**LYPLA2 (Armadillo repeat-containing domain-containing protein) in Felis catus**

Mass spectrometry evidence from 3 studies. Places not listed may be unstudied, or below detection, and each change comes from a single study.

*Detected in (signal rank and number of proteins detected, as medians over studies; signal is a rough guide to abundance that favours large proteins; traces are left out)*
- skeletal muscle; rank 950 of 2100 (1 study)
- renal medulla; rank 1200 of 2400 (1 study)
- renal cortex; rank 1600 of 2600 (1 study)
- oocytes; rank 2200 of 3200 (1 study)